Title: MRRF (RRF domain-containing protein) in Macaca fascicularis

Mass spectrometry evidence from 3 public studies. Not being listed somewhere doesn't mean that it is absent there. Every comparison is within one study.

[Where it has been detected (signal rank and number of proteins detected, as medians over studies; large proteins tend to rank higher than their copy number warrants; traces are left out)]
sperm [rank 1000 of 1500 (1 study)]
liver [rank 2600 of 4300 (1 study)]

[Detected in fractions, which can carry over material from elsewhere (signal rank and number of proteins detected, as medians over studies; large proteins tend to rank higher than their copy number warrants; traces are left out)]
cerebral cortex, synaptosomes [rank 1300 of 7900 (1 study)]